## MT-CO2 – Cytochrome c oxidase subunit 2 in Equus caballus

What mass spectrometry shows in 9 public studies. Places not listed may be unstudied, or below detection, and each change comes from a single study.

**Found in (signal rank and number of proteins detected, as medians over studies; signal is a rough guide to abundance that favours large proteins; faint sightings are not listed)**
  right ventricle; rank 240 of 4600 (1 study)
  left ventricle; rank 220 of 3600 (2 studies, 200 to 230)
  right atrium; rank 240 of 3900 (2 studies, 220 to 250)
  left atrium; rank 230 of 3100 (3 studies, 190 to 250)
  sperm; rank 80 of 190 (2 studies, 75 to 84)
  gluteal muscle; rank 190 of 310 (1 study)
  common digital extensor tendon; rank 710 of 3800 (1 study)
  superficial digital flexor tendon; rank 860 of 4600 (1 study)
  deep digital flexor tendon; rank 850 of 3900 (1 study)
  endometrium; rank 1000 of 2000 (1 study)
  myofibroblasts; rank 1400 of 3200 (1 study)